# UTP--glucose-1-phosphate uridylyltransferase (Ugp2) in Mus musculus [Q91ZJ5] (entries 1 to 253 of 506)

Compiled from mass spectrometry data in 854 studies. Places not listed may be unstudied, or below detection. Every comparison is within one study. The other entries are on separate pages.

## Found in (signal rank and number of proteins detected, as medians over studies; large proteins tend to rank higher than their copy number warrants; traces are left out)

- B16-F10 cells | no. 19 of 7400 (1 study)
- rectus femoris muscle | no. 58 of 2700 (1 study)
- blood myeloid cells | no. 100 of 6000 (1 study)
- muscle | no. 82 of 3500 (3 studies, 63 to 95)
- extensor digitorum longus muscle | no. 84 of 3400 (2 studies, 74 to 94)
- muscle-tendon junction | no. 93 of 3400 (1 study)
- soleus muscle | no. 88 of 2700 (9 studies, middle half 78 to 160)
- B16 cells | no. 130 of 5600 (1 study)
- quadriceps muscle | no. 100 of 3100 (3 studies, 73 to 160)
- triceps brachii muscle | no. 84 of 2000 (1 study)
- sublingual gland | no. 130 of 3900 (1 study)
- nucleus pulposus | no. 140 of 4300 (1 study)
- skeletal muscle | no. 120 of 3000 (18 studies, middle half 84 to 150)
- gastrocnemius muscle | no. 100 of 2300 (8 studies, middle half 83 to 130)
- cortical astrocytes | no. 160 of 3900 (2 studies, 130 to 190)
- tibialis anterior muscle | no. 110 of 1900 (4 studies, 78 to 180)
- diaphragm | no. 210 of 6100 (1 study)
- cortical cultures | no. 190 of 4200 (1 study)
- cortico-hippocampal neurons | no. 180 of 3800 (1 study)
- flexor digitorum brevis muscle | no. 120 of 1700 (1 study)
- NCU10K cells | no. 180 of 3600 (1 study)
- liver | no. 200 of 4400 (98 studies, middle half 140 to 280)
- hepatoma cells | no. 310 of 8600 (1 study)
- cancer-associated fibroblasts | no. 260 of 5500 (1 study)
- cortical cultures (Mus musculus with Human alphaherpesvirus 1) | no. 220 of 4100 (1 study)
- MPC3 cells | no. 180 of 2500 (1 study)
- left atrium | no. 280 of 5300 (2 studies, 240 to 320)
- adipose tissue | no. 310 of 6500 (1 study)
- gastric epithelial cells | no. 260 of 4400 (1 study)
- large intestine | no. 340 of 7300 (1 study)
- lung fibroblasts | no. 340 of 7100 (1 study)
- primary neurons | no. 410 of 9200 (1 study)
- left ventricle | no. 290 of 4600 (7 studies, 120 to 820)
- peripheral nerve | no. 240 of 2900 (1 study)
- proximal colon | no. 340 of 5900 (1 study)
- colonic mucus | no. 180 of 1500 (1 study)
- hepatocellular carcinoma tumor | no. 150 of 1100 (1 study)
- lung neutrophils | no. 290 of 4000 (2 studies, 280 to 300)
- heart infarct border zone | no. 250 of 2900 (1 study)
- Hepa 1-6 cells | no. 360 of 6100 (2 studies, 210 to 520)
- glomeruli | no. 460 of 9700 (1 study)
- right atrium | no. 350 of 5500 (2 studies, 330 to 360)
- cecum | no. 310 of 4200 (1 study)
- primary hepatocytes | no. 350 of 4900 (2 studies, 160 to 540)
- skeletal muscle fibers | no. 190 of 1500 (3 studies, 140 to 210)
- right ventricle | no. 360 of 4800 (4 studies, 210 to 1200)
- bone marrow neutrophils | no. 330 of 4000 (3 studies, 260 to 970)
- distal colon | no. 420 of 6000 (1 study)
- reprogrammed hepatocytes | no. 340 of 3800 (1 study)
- heart left ventricle | no. 270 of 2500 (8 studies, middle half 200 to 290)
- C2C12 cells | no. 420 of 6100 (2 studies, 290 to 560)
- intestinal epithelial cells | no. 470 of 7300 (1 study)
- hepatocytes | no. 350 of 3900 (5 studies, 110 to 1100)
- cardiac outflow tract | no. 440 of 6200 (1 study)
- spinal cord neural stem cells | no. 410 of 5400 (1 study)
- colon | no. 330 of 3300 (12 studies, middle half 310 to 390)
- BV-2 cells | no. 440 of 6000 (5 studies, 200 to 960)
- heart | no. 340 of 3300 (39 studies, middle half 280 to 460)
- spinal cord stem cell cultures | no. 410 of 4900 (1 study)
- pericytes | no. 420 of 5000 (1 study)
- brown adipose tissue | no. 370 of 3800 (12 studies, middle half 320 to 510)
- astrocytes | no. 520 of 6800 (2 studies, 340 to 690)
- prefrontal cortex | no. 480 of 5600 (4 studies, 340 to 620)
- epididymal white adipose tissue | no. 450 of 4800 (5 studies, 240 to 1300)
- midbrain | no. 470 of 5100 (1 study)
- intestinal crypts | no. 420 of 4100 (1 study)
- forebrain | no. 460 of 4700 (2 studies, 250 to 680)
- synovial fluid | no. 300 of 2000 (1 study)
- N9 microglia | no. 550 of 6300 (1 study)
- ventral tegmental area | no. 400 of 3200 (1 study)
- lens fiber cells | no. 340 of 2300 (1 study)
- hippocampal slice culture | no. 300 of 1800 (1 study)
- cardiomyocytes | no. 290 of 1600 (4 studies, 200 to 370)
- tenocytes | no. 600 of 6200 (1 study)
- sperm | no. 500 of 4200 (3 studies, 380 to 610)
- subcutaneous adipose tissue | no. 610 of 6200 (2 studies, 490 to 730)
- spermatocytes | no. 660 of 7000 (1 study)
- Hoxb8-derived macrophages | no. 580 of 5100 (2 studies, 540 to 610)
- C2C12 myoblasts | no. 340 of 1700 (1 study)
- Hoxb8-derived neutrophils | no. 520 of 3900 (1 study)
- MH22a cells | no. 660 of 6300 (1 study)
- TtT/GF cells | no. 370 of 2000 (1 study)
- thoracic aorta | no. 740 of 7900 (1 study)
- colon (Mus musculus with Citrobacter rodentium) | no. 580 of 4700 (1 study)
- stomach | no. 740 of 7700 (3 studies, 470 to 990)
- sciatic nerve | no. 630 of 5500 (6 studies, 290 to 770)
- gonadal adipose tissue | no. 680 of 6400 (1 study)
- tendon | no. 470 of 3000 (2 studies, 180 to 760)
- submandibular gland | no. 550 of 3900 (1 study)
- liver sinusoidal endothelial cells | no. 730 of 6500 (1 study)
- subcutaneous white adipose tissue | no. 710 of 6100 (3 studies, 570 to 760)
- monocytic MDSCs | no. 400 of 1900 (1 study)
- colon epithelial cells | no. 640 of 4700 (5 studies, 220 to 1800)
- kidney | no. 650 of 4800 (28 studies, middle half 480 to 760)
- cultured microglia | no. 800 of 7000 (1 study)
- embryo head | no. 830 of 7400 (1 study)
- jejunum | no. 650 of 4500 (4 studies, 500 to 1100)
- colon secretory progenitor cells | no. 330 of 1100 (1 study)
- IMG microglial cells | no. 860 of 7700 (2 studies, 800 to 920)
- macrophages | no. 730 of 5500 (2 studies, 560 to 890)
- preosteoclasts | no. 740 of 5600 (1 study)
- splenic red pulp macrophages | no. 800 of 6400 (1 study)
- peritoneal macrophages | no. 820 of 6800 (1 study)
- 3T3-L1 adipocytes | no. 550 of 3000 (1 study)
- spinal cord | no. 580 of 3300 (6 studies, 310 to 790)
- forepaw | no. 600 of 3500 (1 study)
- ear dermis | no. 450 of 2000 (1 study)
- paw skin | no. 850 of 6900 (2 studies, 770 to 920)
- NSC-34 cells | no. 820 of 6300 (1 study)
- corpus callosum | no. 740 of 5100 (2 studies, 690 to 780)
- back skin | no. 620 of 3600 (1 study)
- cultured hippocampal neurons | no. 690 of 4400 (1 study)
- AML12 cells | no. 670 of 4100 (3 studies, 570 to 1100)
- colon absorptive progenitor cells | no. 430 of 1600 (1 study)
- colon epithelium (Mus musculus with Citrobacter rodentium) | no. 850 of 6300 (1 study)
- bone marrow inflammatory monocytes | no. 880 of 6700 (1 study)
- spermatogonia | no. 840 of 5900 (2 studies, 660 to 1000)
- aorta | no. 570 of 2800 (6 studies, 470 to 1700)
- visceral adipose tissue | no. 860 of 6300 (2 studies, 780 to 950)
- kidney tubules | no. 850 of 6100 (2 studies, 780 to 930)
- hippocampus | no. 710 of 4100 (47 studies, middle half 530 to 900)
- small intestine | no. 800 of 5200 (3 studies, 220 to 850)
- immortalized macrophages | no. 660 of 3400 (2 studies, 580 to 740)
- spinal cord macrophages | no. 1000 of 8400 (1 study)
- hippocampal neurons | no. 960 of 7300 (2 studies, 640 to 1300)
- back skin dermis | no. 490 of 1900 (1 study)
- blood plasma | no. 330 of 840 (3 studies, 140 to 420)
- striatum | no. 790 of 4900 (10 studies, middle half 640 to 850)
- olfactory bulb | no. 690 of 3600 (3 studies, 570 to 1300)
- liver endothelial cells | no. 730 of 4100 (1 study)
- lung | no. 810 of 5000 (21 studies, middle half 710 to 1200)
- suprachiasmatic nucleus | no. 440 of 1500 (1 study)
- calvarial osteoblasts | no. 800 of 4800 (1 study)
- brain | no. 770 of 4400 (46 studies, middle half 620 to 910)
- thalamus | no. 840 of 5200 (2 studies, 820 to 850)
- bone marrow | no. 780 of 4400 (4 studies, 440 to 1000)
- cortex | no. 680 of 3400 (4 studies, 320 to 880)
- granulosa cells | no. 670 of 3200 (1 study)
- peritoneal exudate cells | no. 820 of 4700 (1 study)
- kidney cortex | no. 500 of 1700 (2 studies, 480 to 520)
- lung tumor | no. 860 of 5000 (2 studies, 150 to 1600)
- kidney (Mus musculus with Mouse kidney parvovirus) | no. 550 of 2100 (1 study)
- round spermatids | no. 950 of 6100 (2 studies, 790 to 1100)
- bone marrow-derived dendritic cells (Mus musculus with Murine coronavirus) | no. 620 of 2600 (1 study)
- iKras PDAC cells | no. 880 of 5100 (1 study)
- frontal cortex | no. 810 of 4200 (3 studies, 640 to 820)
- bronchoalveolar lavage fluid | no. 540 of 1900 (2 studies, 530 to 550)
- cortical thymic epithelial cells | no. 680 of 2900 (1 study)
- colon enterocytes | no. 490 of 1500 (1 study)
- dorsal root ganglion | no. 1100 of 7900 (3 studies, 500 to 1200)
- type II pneumocytes | no. 510 of 1600 (1 study)
- bone marrow-derived macrophages | no. 760 of 3600 (13 studies, middle half 500 to 850)
- dentate gyrus | no. 780 of 3800 (2 studies, 700 to 860)
- cerebral cortex | no. 850 of 4400 (16 studies, middle half 730 to 1000)
- Pfa1 cells | no. 820 of 4100 (1 study)
- brainstem | no. 910 of 5000 (2 studies, 880 to 930)
- colon crypt stem cells | no. 520 of 1600 (1 study)
- NIH-3T3 cells | no. 890 of 4600 (8 studies, middle half 740 to 1200)
- kidney glomerulus | no. 1200 of 8800 (1 study)
- blood basophils | no. 810 of 3700 (1 study)
- podocytes | no. 1000 of 5500 (2 studies, 790 to 1200)
- lens | no. 760 of 3100 (2 studies, 620 to 910)
- motor cortex | no. 630 of 2100 (1 study)
- intestine | no. 1100 of 6000 (4 studies, 530 to 1700)
- alveolar type 2 cells | no. 860 of 3700 (1 study)
- skin fibroblasts | no. 1000 of 5400 (1 study)
- embryonic fibroblasts | no. 1000 of 5300 (24 studies, middle half 750 to 1300)
- brain interstitial fluid | no. 320 of 510 (1 study)
- mini-oocytes | no. 1100 of 6000 (1 study)
- glomerulus | no. 920 of 4200 (5 studies, 730 to 2000)
- microglia | no. 1100 of 5600 (10 studies, middle half 1000 to 1100)
- small mesenteric artery | no. 470 of 1100 (1 study)
- cerebellum | no. 860 of 3600 (11 studies, middle half 830 to 1200)
- pancreatic epithelial cells | no. 1100 of 5400 (1 study)
- blastocyst | no. 950 of 4300 (4 studies, 290 to 1200)
- pelvis | no. 1100 of 6100 (1 study)
- aortic root | no. 720 of 2400 (1 study)
- ovary | no. 1200 of 6900 (2 studies, 1200 to 1300)
- femur | no. 900 of 3700 (2 studies, 460 to 1300)
- spleen B cells | no. 1100 of 5900 (2 studies, 1100 to 1200)
- prostate | no. 820 of 3100 (2 studies, 790 to 850)
- pancreatic cancer organoids | no. 1100 of 5100 (1 study)
- forearm bone | no. 1200 of 6400 (1 study)
- lymph node T cells | no. 1300 of 7000 (1 study)
- peritoneal mast cells | no. 1000 of 4700 (1 study)
- spleen | no. 1200 of 6600 (11 studies, middle half 980 to 1700)
- bone marrow monocytes | no. 960 of 4100 (1 study)
- neuroblastoma tumor | no. 1400 of 8200 (2 studies, 950 to 1800)
- MEF cells | no. 1100 of 5100 (1 study)
- muscle stem cells | no. 1200 of 5900 (2 studies, 1000 to 1300)
- intestinal organoids | no. 1000 of 4600 (3 studies, 940 to 1100)
- calvaria | no. 1000 of 4600 (1 study)
- bone marrow-derived dendritic cells | no. 830 of 2900 (2 studies, 660 to 1000)
- trachea | no. 560 of 1300 (1 study)
- blood progenitor cells | no. 1400 of 8300 (1 study)
- fibroblasts | no. 1300 of 6400 (2 studies, 480 to 2100)
- posterior presomitic mesoderm | no. 1400 of 7400 (1 study)
- aortic arch | no. 710 of 1900 (2 studies, 640 to 770)
- pulmonary artery smooth muscle cells | no. 760 of 2200 (1 study)
- B cells | no. 1300 of 6000 (3 studies, 1200 to 1300)
- saliva | no. 860 of 2700 (1 study)
- hypothalamus | no. 1000 of 3900 (9 studies, middle half 860 to 1100)
- LM3 cells | no. 1200 of 5800 (1 study)
- activated B cells | no. 1400 of 7800 (2 studies, 1400 to 1500)
- cochlea | no. 590 of 1300 (1 study)
- bone marrow-derived macrophages (Mus musculus with Mycobacterium avium) | no. 770 of 2100 (1 study)
- urine | no. 410 of 580 (1 study)
- gonadal white adipocytes | no. 1500 of 7600 (1 study)
- late 2-cell embryo | no. 1200 of 5200 (2 studies, 1100 to 1300)
- superior mesenteric artery | no. 840 of 2400 (1 study)
- AML cells | no. 1300 of 5600 (1 study)
- testis | no. 1300 of 5500 (8 studies, middle half 1000 to 1500)
- medial prefrontal cortex | no. 840 of 2400 (1 study)
- brain endothelial cells | no. 1100 of 4300 (5 studies, 650 to 1900)
- ascites | no. 660 of 1500 (2 studies, 630 to 690)
- C2C12 myotubes | no. 1100 of 3700 (4 studies, 830 to 2200)
- abscess interface (Mus musculus with Staphylococcus aureus) | no. 820 of 2200 (1 study)
- kidney abscess (Mus musculus with Staphylococcus aureus) | no. 800 of 2100 (1 study)
- ileum | no. 700 of 1600 (3 studies, 550 to 800)
- natural killer cells | no. 1200 of 4600 (2 studies, 680 to 1700)
- cortical neurons (Mus musculus with West Nile virus) | no. 1200 of 4800 (1 study)
- full-grown oocytes | no. 1100 of 3800 (2 studies)
- anterior presomitic mesoderm | no. 1500 of 7500 (1 study)
- dentate gyrus granule cell layer | no. 1100 of 3700 (1 study)
- mixed forebrain culture | no. 1000 of 3300 (1 study)
- hippocampal CA pyramidal cell layer | no. 1100 of 3800 (1 study)
- lineage-negative bone marrow cells | no. 1100 of 4000 (1 study)
- Paneth cells (Mus musculus with Salmonella enterica) | no. 1200 of 4600 (1 study)
- somites | no. 1600 of 7500 (1 study)
- RAW264.7 cells | no. 1300 of 5100 (4 studies, 150 to 1400)
- nucleus accumbens | no. 750 of 1700 (4 studies, 380 to 940)
- mesangial cells | no. 1100 of 3500 (1 study)
- MII oocytes | no. 1300 of 5200 (3 studies, 1300 to 1500)
- ML-1 cells | no. 1600 of 7000 (1 study)
- ileum (Mus musculus with Schistosoma mansoni) | no. 610 of 1100 (1 study)
- immortalized bone marrow-derived macrophages | no. 1200 of 4400 (5 studies, 590 to 2000)
- dorsal root ganglion macrophages | no. 810 of 1900 (1 study)
- Paneth cells | no. 1300 of 4600 (1 study)
- LLC cells | no. 1400 of 5500 (1 study)
- BMA3.1A7 cells | no. 1400 of 5500 (1 study)
- T cells | no. 1500 of 6100 (3 studies, 1300 to 1800)
- caudate putamen | no. 730 of 1500 (1 study)
- late 1-cell embryo | no. 1400 of 5200 (2 studies, 1200 to 1500)
- leukemia stem cells | no. 1500 of 6100 (2 studies, 580 to 2500)
- intestinal smooth muscle | no. 610 of 960 (1 study)
- pancreas | no. 1600 of 7000 (3 studies, 1400 to 1800)
- circle of Willis | no. 1200 of 4000 (1 study)
- oocytes | no. 1200 of 3600 (5 studies, 790 to 1500)
- pancreatic cancer cells | no. 1700 of 7100 (1 study)
- retina | no. 1300 of 4500 (11 studies, middle half 1200 to 2000)
- CLU177 cells | no. 1300 of 4100 (1 study)
- J774A.1 cells | no. 1500 of 5900 (1 study)
- ventral mesencephalon | no. 760 of 1500 (1 study)